## Cerebrospinal fluid of A30P alpha-synuclein transgenic versus wild-type mice at 3 months

Mice that express human alpha-synuclein with the A30P mutation from the neuron-specific Thy1 promoter model familial Parkinson's disease; at three months they are still free of overt pathology. Their cerebrospinal fluid was compared with that of wild-type mice of the same age by label-free mass spectrometry.

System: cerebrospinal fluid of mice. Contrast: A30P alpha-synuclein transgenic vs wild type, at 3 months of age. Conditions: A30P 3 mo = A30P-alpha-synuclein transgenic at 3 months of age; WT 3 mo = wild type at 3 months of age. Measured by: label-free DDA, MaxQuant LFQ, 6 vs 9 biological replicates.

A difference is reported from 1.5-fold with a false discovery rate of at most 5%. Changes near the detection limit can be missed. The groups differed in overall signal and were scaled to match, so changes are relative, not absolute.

Of 564 proteins compared, 1 was higher and none lower in “A30P 3 mo” than in “WT 3 mo”.

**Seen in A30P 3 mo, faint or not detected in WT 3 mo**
gene name	name	replicates detected
SNCA	Alpha-synuclein	6/6

Human alpha-synuclein, the transgene product, is detected in transgenic CSF and not detected in wild-type CSF.